# Schizosaccharomyces pombe hob3 (Protein hob3) [Q9UUM7]

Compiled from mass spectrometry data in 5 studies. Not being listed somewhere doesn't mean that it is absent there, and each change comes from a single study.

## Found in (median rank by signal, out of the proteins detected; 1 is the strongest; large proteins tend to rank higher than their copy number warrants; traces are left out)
- cultured cells; #380 of 1800 (4 studies, 270 to 540)

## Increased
- phosphate-free medium for 12 h vs before starvation [Schizosaccharomyces pombe whole-cell lysates]: 1.3-fold
- phosphate-free medium for 24 h vs before starvation [Schizosaccharomyces pombe whole-cell lysates]: 1.3-fold

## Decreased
- thiamine (6 h, slp1 repression) vs 0 h [fission yeast p41-nmt1:slp1 cells grown in EMM]: 1.7-fold (n=4)